**Gallus gallus RPF2 – Ribosome production factor 2 homolog [A0A1D5PVA3]**

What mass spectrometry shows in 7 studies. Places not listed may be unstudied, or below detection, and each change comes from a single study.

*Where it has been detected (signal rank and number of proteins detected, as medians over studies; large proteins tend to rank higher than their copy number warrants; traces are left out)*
* chondrogenic micromass culture  rank 650 of 5900 (1 study)
* DT40 cells  rank 1100 of 5100 (2 studies, 750 to 1500)
* bursa of Fabricius (Gallus gallus with Reticuloendotheliosis virus)  rank 1500 of 5600 (1 study)
* midbrain  rank 3000 of 5800 (1 study)
* liver  rank 3100 of 5300 (1 study)

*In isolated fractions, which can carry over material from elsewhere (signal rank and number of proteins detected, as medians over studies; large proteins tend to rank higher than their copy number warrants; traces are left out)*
* DT40 cells, chromatin  rank 790 of 4200 (1 study)

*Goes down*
* chondrogenic micromass cultures from chicken embryonic limb bud chondroprogenitor cells; day 6 vs day 1 of chondrogenic culture: 1.7x (n=3)

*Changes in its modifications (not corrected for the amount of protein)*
* S299 phosphorylation (A0A1D5PVA3): chicken embryos (blastoderm); 4 h incubation at 37.8 °C vs diapause: 1.6x higher (n=3)